pbp1B (Penicillin-binding protein 1B), Streptococcus pneumoniae [A0A0H2ZPW7]

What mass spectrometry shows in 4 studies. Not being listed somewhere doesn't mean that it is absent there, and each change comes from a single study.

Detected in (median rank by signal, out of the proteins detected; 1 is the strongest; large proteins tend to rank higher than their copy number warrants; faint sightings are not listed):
- cultured cells: no. 580 of 1200 (2 studies, 550 to 600)

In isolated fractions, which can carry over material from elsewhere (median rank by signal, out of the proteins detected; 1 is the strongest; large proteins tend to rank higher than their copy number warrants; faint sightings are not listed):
- cultured cells, extracellular vesicles: no. 120 of 660 (1 study)

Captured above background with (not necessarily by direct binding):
- anti-FLAG pull-downs from formaldehyde-crosslinked Streptococcus pneumoniae D39 cells grown in BHI medium | GpsB-FLAG pull-down vs untagged wild-type mock pull-down | 4x (n=3)